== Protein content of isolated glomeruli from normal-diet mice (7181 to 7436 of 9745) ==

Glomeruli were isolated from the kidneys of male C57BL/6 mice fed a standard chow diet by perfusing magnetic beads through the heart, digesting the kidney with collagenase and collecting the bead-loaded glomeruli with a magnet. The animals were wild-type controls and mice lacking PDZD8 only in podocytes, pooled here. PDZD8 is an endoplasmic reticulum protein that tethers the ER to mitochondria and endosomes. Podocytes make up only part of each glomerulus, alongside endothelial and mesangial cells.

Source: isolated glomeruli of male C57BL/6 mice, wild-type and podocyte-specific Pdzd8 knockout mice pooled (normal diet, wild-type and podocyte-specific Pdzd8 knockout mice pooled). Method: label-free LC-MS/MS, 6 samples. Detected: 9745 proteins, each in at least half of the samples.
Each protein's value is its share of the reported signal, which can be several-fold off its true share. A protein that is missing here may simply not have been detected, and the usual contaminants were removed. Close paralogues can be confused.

- Pop5 – Ribonuclease P/MRP protein subunit POP5 [Q9DB28]	2.7 ppm
- Cep85 – Centrosomal protein of 85 kDa [Q8BMK0]	2.7 ppm
- Gtf2h3 – General transcription factor IIH subunit 3 [Q8VD76]	2.7 ppm
- Phkg2 – Phosphorylase b kinase gamma catalytic chain, liver/testis isoform [Q9DB30]	2.7 ppm
- Bap1 – Ubiquitin carboxyl-terminal hydrolase BAP1 [Q99PU7]	2.7 ppm
- 2310061I04Rik – RIKEN cDNA 2310061I04 gene [B8JJ69]	2.7 ppm
- Bbs5 – BBSome complex member BBS5 [Q9CZQ9]	2.7 ppm
- Tasp1 – Threonine aspartase 1 [Q8R1G1]	2.7 ppm
- Rbmx – RNA-binding motif protein, X chromosome [Q9WV02]	2.7 ppm
- Stx1b – Syntaxin-1B [P61264]	2.7 ppm
- Gnb5 – Guanine nucleotide-binding protein subunit beta-5 [P62881]	2.7 ppm
- Atp2b2 – Plasma membrane calcium-transporting ATPase 2 [Q9R0K7]	2.7 ppm
- Cyp4f13 – Cytochrome P450 CYP4F13 [Q99N19]	2.7 ppm
- Igfbp4 – Insulin-like growth factor-binding protein 4 [P47879]	2.7 ppm
- Zdhhc8 – Palmitoyltransferase ZDHHC8 [Q5Y5T5]	2.7 ppm
- Fnip1 – Folliculin-interacting protein 1 [Q68FD7]	2.7 ppm
- Plxna4 – Plexin-A4 [Q80UG2]	2.7 ppm
- Ppp3cb – Serine/threonine-protein phosphatase 2B catalytic subunit beta isoform [P48453]	2.7 ppm
- Tmem263 – Transmembrane protein 263 [Q9DAM7]	2.7 ppm
- Tbc1d20 – TBC1 domain family member 20 [Q9D9I4]	2.7 ppm
- Abca1 – Phospholipid-transporting ATPase ABCA1 [P41233]	2.7 ppm
- Magee1 – Melanoma-associated antigen E1 [Q6PCZ4]	2.7 ppm
- Maz – Myc-associated zinc finger protein [P56671]	2.7 ppm
- Amn1 – Protein AMN1 homolog [B8JKV0]	2.7 ppm
- Oma1 – Metalloendopeptidase OMA1, mitochondrial [Q9D8H7]	2.7 ppm
- Slc39a6 – Zinc transporter ZIP6 [Q8C145]	2.7 ppm
- Fbxl3 – F-box/LRR-repeat protein 3 [Q8C4V4]	2.7 ppm
- Igf2bp3 – Insulin-like growth factor 2 mRNA-binding protein 3 [Q9CPN8]	2.7 ppm
- Ccdc71 – Coiled-coil domain-containing protein 71 [Q8VEG0]	2.7 ppm
- Polr1e – DNA-directed RNA polymerase I subunit RPA49 [Q8K202]	2.7 ppm
- Prepl – Prolyl endopeptidase-like [Q8C167]	2.7 ppm
- Ift43 – Intraflagellar transport protein 43 homolog [Q9DA69]	2.7 ppm, detected in 5 of 6
- Acnat2 – Acyl-coenzyme A amino acid N-acyltransferase 2 [Q8BGG9]	2.7 ppm
- Cln5 – Bis(monoacylglycero)phosphate synthase CLN5 [Q3UMW8]	2.7 ppm
- Stk32c – Serine/threonine-protein kinase 32C [Q8QZV4]	2.7 ppm
- Bud23 – 18S rRNA (guanine-N(7))-methyltransferase [Q9CY21]	2.7 ppm
- Vdr – Vitamin D3 receptor [P48281]	2.7 ppm
- Tgfbr1 – TGF-beta receptor type-1 [Q64729]	2.7 ppm
- Fam8a1 – Family with sequence similarity 8, member A1 [Q3URQ4]	2.7 ppm
- Dcdc2 – Doublecortin domain-containing protein 2 [Q5DU00]	2.7 ppm
- Sdc1 – Syndecan-1 [P18828]	2.7 ppm
- Txnl4b – Thioredoxin-like protein 4B [Q8BUH1]	2.7 ppm
- Cox16 – Cytochrome c oxidase assembly protein COX16 homolog, mitochondrial [Q9CR63]	2.7 ppm
- Phf12 – PHD finger protein 12 [Q5SPL2]	2.7 ppm
- Cd63 – CD63 antigen [P41731]	2.7 ppm
- Tspyl1 – Testis-specific Y-encoded-like protein 1 [O88852]	2.7 ppm
- Pphln1 – Periphilin-1 [Q8K2H1]	2.7 ppm
- Rhoj – Rho-related GTP-binding protein RhoJ [Q9ER71]	2.7 ppm
- Abhd17a – Alpha/beta hydrolase domain-containing protein 17A [Q99JW1]	2.7 ppm
- Tmco4 – Transmembrane and coiled-coil domain-containing protein 4 [Q91WU4]	2.7 ppm
- Bag4 – BAG family molecular chaperone regulator 4 [Q8CI61]	2.7 ppm
- Josd2 – Josephin-2 [Q9CR30]	2.7 ppm
- Kdelr3 – ER lumen protein-retaining receptor 3 [Q8R1L4]	2.7 ppm
- Rad1 – Cell cycle checkpoint protein RAD1 [Q9QWZ1]	2.7 ppm
- Ndufaf6 – NADH dehydrogenase (ubiquinone) complex I, assembly factor 6 [A2AIL4]	2.7 ppm
- Ncaph2 – Condensin-2 complex subunit H2 [Q8BSP2]	2.7 ppm
- Mgat2 – Alpha-1,6-mannosyl-glycoprotein 2-beta-N-acetylglucosaminyltransferase [Q921V5]	2.7 ppm
- Tspan6 – Tetraspanin-6 [O70401]	2.7 ppm
- Thg1l – Probable tRNA(His) guanylyltransferase [Q9CY52]	2.7 ppm
- Cep164 – Centrosomal protein of 164 kDa [Q5DU05]	2.7 ppm
- Tspan31 – Tetraspanin-31 [Q9CQ88]	2.6 ppm, detected in 5 of 6
- Tnip2 – TNFAIP3-interacting protein 2 [Q99JG7]	2.6 ppm
- Dnlz – DNL-type zinc finger protein [Q9D113]	2.6 ppm
- Hook1 – Protein Hook homolog 1 [Q8BIL5]	2.6 ppm
- Atp6v1c2 – V-type proton ATPase subunit C 2 [Q99L60]	2.6 ppm
- Mtatp8 – ATP synthase F(0) complex subunit 8 [P03930]	2.6 ppm, detected in 5 of 6
- Scarb1 – Scavenger receptor class B member 1 [Q61009]	2.6 ppm
- Kiaa0319l – Dyslexia-associated protein KIAA0319-like protein [Q8K135]	2.6 ppm
- Chml – Rab proteins geranylgeranyltransferase component A 2 [Q9QZD5]	2.6 ppm
- Atad2 – ATPase family AAA domain-containing protein 2 [Q8CDM1]	2.6 ppm
- Csnk1g1 – Casein kinase I isoform gamma-1 [Q8BTH8]	2.6 ppm
- Metap1d – Methionine aminopeptidase 1D, mitochondrial [Q9CPW9]	2.6 ppm
- Epc2 – Enhancer of polycomb homolog 2 [Q8C0I4]	2.6 ppm
- Ppp1r3d – Protein phosphatase 1 regulatory subunit [A2AJW4]	2.6 ppm
- Atp6v0d2 – V-type proton ATPase subunit d 2 [Q80SY3]	2.6 ppm
- Ca12 – Carbonic anhydrase 12 [Q8CI85]	2.6 ppm
- Dkk2 – Dickkopf-related protein 2 [Q9QYZ8]	2.6 ppm
- Gys2 – Glycogen [starch] synthase, liver [Q8VCB3]	2.6 ppm
- Ogfod3 – 2-oxoglutarate and iron-dependent oxygenase domain-containing protein 3 [Q9D136]	2.6 ppm
- Sft2d2 – Vesicle transport protein SFT2B [Q8VD57]	2.6 ppm
- Zbtb40 – Zinc finger and BTB domain-containing 40 [Q6PCS8]	2.6 ppm
- Med25 – Mediator of RNA polymerase II transcription subunit 25 [Q8VCB2]	2.6 ppm
- Slc2a12 – Solute carrier family 2, facilitated glucose transporter member 12 [Q8BFW9]	2.6 ppm
- Eif1ad – Probable RNA-binding protein EIF1AD [Q3THJ3]	2.6 ppm
- Mef2c – Myocyte-specific enhancer factor 2C [Q8CFN5]	2.6 ppm
- Mmp2 – 72 kDa type IV collagenase [P33434]	2.6 ppm
- Cbx4 – E3 SUMO-protein ligase CBX4 [O55187]	2.6 ppm
- Znf652 – Zinc finger protein 652 [Q5DU09]	2.6 ppm
- Idua – Alpha-L-iduronidase [P48441]	2.6 ppm
- Fcer1g – High affinity immunoglobulin epsilon receptor subunit gamma [P20491]	2.6 ppm
- Gstm7 – Glutathione S-transferase Mu 7 [Q80W21]	2.6 ppm
- Tmem176a – Transmembrane protein 176A [Q9DCS1]	2.6 ppm
- Gpc6 – Glypican-6 [Q9R087]	2.6 ppm
- Dapp1 – Dual adapter for phosphotyrosine and 3-phosphotyrosine and 3-phosphoinositide [Q9QXT1]	2.6 ppm
- Srsf11 – Serine and arginine-rich-splicing factor 11 [E9Q6E5]	2.6 ppm
- Gbp6 – Guanylate-binding protein 6 [A0A0G2JDV3]	2.6 ppm
- Fam43a – Protein FAM43A [Q8BUP8]	2.6 ppm
- Bdp1 – Transcription factor TFIIIB component B'' homolog [Q571C7]	2.6 ppm
- Cyp4f16 – Cytochrome P450 CYP4F16 [Q99N17]	2.6 ppm
- Bod1 – Biorientation of chromosomes in cell division protein 1 [Q5SQY2]	2.6 ppm
- Tal1 – T-cell acute lymphocytic leukemia protein 1 homolog [P22091]	2.6 ppm
- Fam83h – Protein FAM83H [Q148V8]	2.6 ppm
- B4galt7 – Beta-1,4-galactosyltransferase 7 [Q8R087]	2.6 ppm
- Cep85l – Centrosomal protein of 85 kDa-like [A0A1W2P884]	2.6 ppm
- Znf143 – Zinc finger protein 143 [O70230]	2.6 ppm
- Ahr – Aryl hydrocarbon receptor [P30561]	2.6 ppm
- Nsa2 – Ribosome biogenesis protein NSA2 homolog [Q9CR47]	2.6 ppm
- Tmem143 – Transmembrane protein 143 [Q8VD26]	2.5 ppm
- Crebrf – CREB3 regulatory factor [Q8CDG5]	2.5 ppm
- Tmem237 – Transmembrane protein 237 [Q3V0J1]	2.5 ppm
- Klhl42 – Kelch-like protein 42 [Q8BFQ9]	2.5 ppm
- Ormdl3 – ORM1-like protein 3 [Q9CPZ6]	2.5 ppm
- Lcmt2 – tRNA wybutosine-synthesizing protein 4 [Q8BYR1]	2.5 ppm
- Zc3h12c – Probable ribonuclease ZC3H12C [Q5DTV4]	2.5 ppm
- Dnajb9 – DnaJ homolog subfamily B member 9 [Q9QYI6]	2.5 ppm
- Nucks1 – Nuclear ubiquitous casein and cyclin-dependent kinase substrate 1 [Q80XU3]	2.5 ppm
- Adamts16 – A disintegrin and metalloproteinase with thrombospondin motifs 16 [Q69Z28]	2.5 ppm
- Ltc4s – Leukotriene C4 synthase [Q60860]	2.5 ppm
- Ppm1k – Protein phosphatase Mn(2+)-dependent 1K [Q8BXN7]	2.5 ppm
- P06344 – H-2 class II histocompatibility antigen, A-U beta chain	2.5 ppm
- Pold4 – DNA polymerase delta subunit 4 [Q9CWP8]	2.5 ppm
- Ptp4a2 – Protein tyrosine phosphatase type IVA 2 [O70274]	2.5 ppm
- Hic1 – Hypermethylated in cancer 1 protein [Q9R1Y5]	2.5 ppm
- Znf865 – Zinc finger protein 865 [Q3U3I9]	2.5 ppm
- Dph5 – Diphthine methyl ester synthase [Q9CWQ0]	2.5 ppm
- Isoc2b – Isochorismatase domain-containing protein 2B [Q9DCC7]	2.5 ppm
- Plau – Urokinase-type plasminogen activator [P06869]	2.5 ppm
- Meis1 – Homeobox protein Meis1 [Q60954]	2.5 ppm
- Pik3r6 – Phosphoinositide 3-kinase regulatory subunit 6 [Q3U6Q4]	2.5 ppm
- Atr – Serine/threonine-protein kinase ATR [Q9JKK8]	2.5 ppm
- Kctd9 – BTB/POZ domain-containing protein KCTD9 [Q80UN1]	2.5 ppm
- Tdp2 – Tyrosyl-DNA phosphodiesterase 2 [Q9JJX7]	2.5 ppm
- Med6 – Mediator of RNA polymerase II transcription subunit 6 [Q921D4]	2.5 ppm
- Ulk1 – Serine/threonine-protein kinase ULK1 [O70405]	2.5 ppm
- Aox2 – Aldehyde oxidase 2 [Q5SGK3]	2.5 ppm
- Ubxn2b – UBX domain-containing protein 2B [Q0KL01]	2.5 ppm
- Galnt11 – Polypeptide N-acetylgalactosaminyltransferase 11 [Q921L8]	2.5 ppm
- Utp23 – rRNA-processing protein UTP23 homolog [Q9CX11]	2.5 ppm
- Celsr2 – Cadherin EGF LAG seven-pass G-type receptor 2 [Q9R0M0]	2.5 ppm
- Ifi44 – Interferon-induced protein 44 [Q8BV66]	2.5 ppm
- Gskip – GSK3B-interacting protein [Q8BGR8]	2.5 ppm
- Rpl22l1 – Ribosomal protein eL22-like 1 [Q9D7S7]	2.5 ppm
- Ccdc77 – Coiled-coil domain-containing protein 77 [Q9CZH8]	2.5 ppm
- Fem1aa – Protein fem-1 homolog A-A [Q9Z2G1]	2.5 ppm
- Iqcb1 – IQ calmodulin-binding motif-containing protein 1 [Q8BP00]	2.5 ppm
- Ly96 – Lymphocyte antigen 96 [Q9JHF9]	2.5 ppm
- C1galt1c1 – C1GALT1-specific chaperone 1 [Q9JMG2]	2.5 ppm
- Qser1 – Glutamine and serine-rich protein 1 [A0A338P6K9]	2.5 ppm
- Dnajc19 – Mitochondrial import inner membrane translocase subunit TIM14 [Q9CQV7]	2.5 ppm
- Lipt1 – Lipoyl amidotransferase LIPT1, mitochondrial [Q8VCM4]	2.5 ppm
- Bfar – Bifunctional apoptosis regulator [Q8R079]	2.5 ppm
- Mto1 – 5-taurinomethyluridine-[tRNA] synthase subunit MTO1, mitochondrial [Q923Z3]	2.5 ppm
- Polr2d – DNA-directed RNA polymerase II subunit RPB4 [Q9D7M8]	2.5 ppm
- Trerf1 – Transcriptional-regulating factor 1 [Q8BXJ2]	2.5 ppm
- Sesn1 – Sestrin-1 [P58006]	2.5 ppm
- Slc6a18 – Sodium-dependent neutral amino acid transporter B(0)AT3 [O88576]	2.5 ppm
- Stk11ip – Serine/threonine-protein kinase 11-interacting protein [Q3TAA7]	2.5 ppm
- Atf2 – Cyclic AMP-dependent transcription factor ATF-2 [P16951]	2.5 ppm
- Urah – 5-hydroxyisourate hydrolase [Q9CRB3]	2.5 ppm
- Abhd17b – Alpha/beta hydrolase domain-containing protein 17B [Q7M759]	2.5 ppm
- Mllt10 – Protein AF-10 [O54826]	2.5 ppm
- Zfp869 – Zinc finger protein 869 [Q9DC47]	2.4 ppm
- Tmem181a – Transmembrane protein 181A [A0A338P7C9]	2.4 ppm
- Hk2 – Hexokinase-2 [O08528]	2.4 ppm
- Habp4 – Intracellular hyaluronan-binding protein 4 [Q9JKS5]	2.4 ppm
- Ankrd12 – Ankyrin repeat domain 12 [G5E893]	2.4 ppm
- Nob1 – RNA-binding protein NOB1 [Q8BW10]	2.4 ppm
- Ext1 – Exostosin-1 [P97464]	2.4 ppm
- Tsc22d1 – TSC22 domain family protein 1 [P62500]	2.4 ppm
- Mgat4b – Alpha-1,3-mannosyl-glycoprotein 4-beta-N-acetylglucosaminyltransferase B [Q812F8]	2.4 ppm
- Fam107a – Actin-associated protein FAM107A [Q78TU8]	2.4 ppm
- Dennd4b – DENN domain-containing protein 4B [Q3U1Y4]	2.4 ppm
- Pitpnm3 – Membrane-associated phosphatidylinositol transfer protein 3 [Q3UHE1]	2.4 ppm
- Mmp9 – Matrix metalloproteinase-9 [P41245]	2.4 ppm
- Dffb – DNA fragmentation factor subunit beta [O54788]	2.4 ppm
- Il16 – Pro-interleukin-16 [O54824]	2.4 ppm
- Clcn3 – H(+)/Cl(-) exchange transporter 3 [P51791]	2.4 ppm
- C1qtnf5 – Complement C1q tumor necrosis factor-related protein 5 [Q8K479]	2.4 ppm
- Coa5 – Cytochrome c oxidase assembly factor 5 [Q99M07]	2.4 ppm
- Aox1 – Aldehyde oxidase 1 [O54754]	2.4 ppm
- Ssbp3 – Single-stranded DNA-binding protein 3 [Q9D032]	2.4 ppm
- Fam110d – Protein FAM110D [Q80X91]	2.4 ppm
- Atrn – Attractin [Q9WU60]	2.4 ppm
- Slc37a2 – Glucose-6-phosphate exchanger SLC37A2 [Q9WU81]	2.4 ppm
- Pbx3 – Pre-B-cell leukemia transcription factor 3 [O35317]	2.4 ppm
- Zfp383 – Zinc finger protein 383 [A0A087WRR7]	2.4 ppm
- Dgkq – Diacylglycerol kinase theta [Q6P5E8]	2.4 ppm
- Ncf4 – Neutrophil cytosol factor 4 [P97369]	2.4 ppm
- Per1 – Period circadian protein homolog 1 [O35973]	2.4 ppm
- Haus2 – HAUS augmin-like complex subunit 2 [Q9CQS9]	2.4 ppm
- Sh2b3 – SH2B adapter protein 3 [O09039]	2.4 ppm
- Leprot – Leptin receptor gene-related protein [O89013]	2.4 ppm
- Tmem259 – Membralin [Q8CIV2]	2.4 ppm
- Lum – Lumican [P51885]	2.4 ppm
- Tmem87a – Transmembrane protein 87A [Q8BXN9]	2.4 ppm
- Ibtk – Inhibitor of Bruton tyrosine kinase [Q6ZPR6]	2.4 ppm
- Gstm4 – Glutathione S-transferase Mu 4 [Q8R5I6]	2.4 ppm
- Sfn – 14-3-3 protein sigma [O70456]	2.4 ppm
- Mtrf1l – Peptide chain release factor 1-like, mitochondrial [Q8BJU9]	2.3 ppm
- Rnf138 – E3 ubiquitin-protein ligase RNF138 [Q9CQE0]	2.3 ppm, detected in 5 of 6
- Smim26 – Gene model 561, (NCBI) [Q3V460]	2.3 ppm
- Ythdf2 – YTH domain-containing family protein 2 [Q91YT7]	2.3 ppm
- Tnrc18 – Trinucleotide repeat-containing gene 18 protein [Q80WC3]	2.3 ppm
- Hk3 – Hexokinase-3 [Q3TRM8]	2.3 ppm
- Hoxc8 – Homeobox protein Hox-C8 [P09025]	2.3 ppm
- Smim7 – Small integral membrane protein 7 [Q5RKS2]	2.3 ppm
- Masp2 – Mannan-binding lectin serine protease 2 [Q91WP0]	2.3 ppm
- Osmr – Oncostatin-M-specific receptor subunit beta [O70458]	2.3 ppm
- Ankrd10 – Ankyrin repeat domain-containing protein 10 [Q99LW0]	2.3 ppm
- Wdr83 – WD repeat domain-containing protein 83 [Q9DAJ4]	2.3 ppm
- Gpn2 – GPN-loop GTPase 2 [Q8VEJ1]	2.3 ppm
- Klhl7 – Kelch-like protein 7 [Q8BUL5]	2.3 ppm
- Eurl – Protein EURL homolog [Q9D7G4]	2.3 ppm
- Acvr1b – Activin receptor type-1B [Q61271]	2.3 ppm
- Uqcc5 – Ubiquinol-cytochrome c reductase complex assembly factor 5 [Q8C1Q6]	2.3 ppm
- Cep290 – Centrosomal protein of 290 kDa [Q6A078]	2.3 ppm
- Rhbdd1 – Rhomboid-related protein 4 [Q8BHC7]	2.3 ppm
- Tomm5 – Mitochondrial import receptor subunit TOM5 homolog [B1AXP6]	2.3 ppm
- Mup20 – Major urinary protein 20 [Q5FW60]	2.3 ppm
- Ca7 – Carbonic anhydrase 7 [Q9ERQ8]	2.3 ppm
- Galnt17 – Polypeptide N-acetylgalactosaminyltransferase 17 [Q7TT15]	2.3 ppm
- Cdh13 – Cadherin-13 [Q9WTR5]	2.3 ppm
- Q9CR55 – UPF0547 protein C16orf87 homolog	2.3 ppm
- Cry2 – Cryptochrome-2 [Q9R194]	2.3 ppm
- Gps2 – G protein pathway suppressor 2 [Q921N8]	2.3 ppm
- Eif2ak3 – Eukaryotic translation initiation factor 2-alpha kinase 3 [Q9Z2B5]	2.3 ppm
- Cdk16 – Cyclin-dependent kinase 16 [Q04735]	2.3 ppm
- Tlr2 – Toll-like receptor 2 [Q9QUN7]	2.3 ppm
- Aff1 – AF4/FMR2 family member 1 [O88573]	2.3 ppm
- P3h3 – Prolyl 3-hydroxylase 3 [Q8CG70]	2.3 ppm
- Taf10 – Transcription initiation factor TFIID subunit 10 [Q8K0H5]	2.3 ppm
- Acaa1b – 3-ketoacyl-CoA thiolase B, peroxisomal [Q8VCH0]	2.3 ppm
- Prdm15 – PR domain zinc finger protein 15 [E9Q8T2]	2.3 ppm
- Cd84 – SLAM family member 5 [Q18PI6]	2.3 ppm
- Tfb1m – Dimethyladenosine transferase 1, mitochondrial [Q8JZM0]	2.3 ppm
- Dipk1a – Divergent protein kinase domain 1A [Q9D6I7]	2.3 ppm
- Bloc1s6 – Biogenesis of lysosome-related organelles complex 1 subunit 6 [Q9R0C0]	2.3 ppm
- Lrif1 – Ligand-dependent nuclear receptor-interacting factor 1 [Q8CDD9]	2.3 ppm
- Zfpm1 – Zinc finger protein ZFPM1 [O35615]	2.3 ppm
- Mvb12b – Multivesicular body subunit 12B [Q6KAU4]	2.3 ppm
- Ice2 – Little elongation complex subunit 2 [Q3UZ18]	2.3 ppm
- Cc2d2a – Coiled-coil and C2 domain-containing protein 2A [Q8CFW7]	2.3 ppm
- Arl10 – ADP-ribosylation factor-like protein 10 [Q9QXJ4]	2.3 ppm
- Dpcd – Protein DPCD [Q8BPA8]	2.3 ppm
- Gga2 – ADP-ribosylation factor-binding protein GGA2 [Q6P5E6]	2.3 ppm
- Ncoa6 – Nuclear receptor coactivator 6 [Q9JL19]	2.3 ppm
- Zfp41 – Zinc finger protein 41 [Q02526]	2.3 ppm
- Rnft1 – E3 ubiquitin-protein ligase RNFT1 [Q9DCN7]	2.3 ppm
- Ets1 – Protein C-ets-1 [P27577]	2.3 ppm
- Ubtd1 – Ubiquitin domain-containing protein 1 [Q91WB7]	2.3 ppm
- Lysmd1 – LysM and putative peptidoglycan-binding domain-containing protein 1 [Q9D0E3]	2.3 ppm
- Lin9 – Protein lin-9 homolog [Q8C735]	2.3 ppm
- Siae – Sialate O-acetylesterase [P70665]	2.3 ppm
- Mthfd2l – Bifunctional methylenetetrahydrofolate dehydrogenase/cyclohydrolase 2, mitochondrial [D3YZG8]	2.3 ppm
- 2700097O09Rik – RIKEN cDNA 2700097O09 gene [Q6PGK3]	2.3 ppm
- R3hcc1l – Coiled-coil domain-containing protein R3HCC1L [Q8BJM3]	2.3 ppm